**PI 17:1_18:1**

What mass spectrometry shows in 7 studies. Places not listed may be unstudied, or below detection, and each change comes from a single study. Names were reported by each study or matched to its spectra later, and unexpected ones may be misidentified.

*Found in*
* skeletal muscle (Danio rerio) | 1 study
* tongue (Homo sapiens) | 1 study
* A375 cells (Homo sapiens) | 1 study
* feces (Homo sapiens) | 1 study
* MIA PaCa-2 cells (Homo sapiens) | 1 study
* RCC4 cells (Homo sapiens) | 1 study

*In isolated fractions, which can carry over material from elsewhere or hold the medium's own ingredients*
* heart, mitochondria (Mus musculus) | 1 study

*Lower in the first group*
* ranolazine vs no ranolazine, in vemurafenib-resistant cells — human A375 melanoma cells — 2.4x (n=4)